**U3 small nucleolar RNA-interacting protein 2 (rrp9), Danio rerio**

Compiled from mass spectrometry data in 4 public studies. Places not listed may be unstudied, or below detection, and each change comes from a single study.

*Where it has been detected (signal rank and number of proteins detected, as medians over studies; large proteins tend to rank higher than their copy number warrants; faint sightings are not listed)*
- liver  rank 1600 of 5200 (1 study)
- PAC2 cells  rank 2500 of 6400 (1 study)
- larva  rank 3700 of 6000 (1 study)
- larval trunk  rank 3800 of 5700 (1 study)

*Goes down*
- day 14 (stationary phase) vs day 8 (exponential phase), in zebrafish PAC2 embryonic cell line cultured cells: 1.6-fold (n=4)
- day 28 (late stationary phase) vs day 4 (early exponential phase), in zebrafish PAC2 embryonic cell line cultured cells: 2.6-fold (n=3)
- day 18 (early stationary phase) vs day 7 (mid-exponential phase), in zebrafish PAC2 embryonic cell line cultured cells: 2.1-fold (n=3)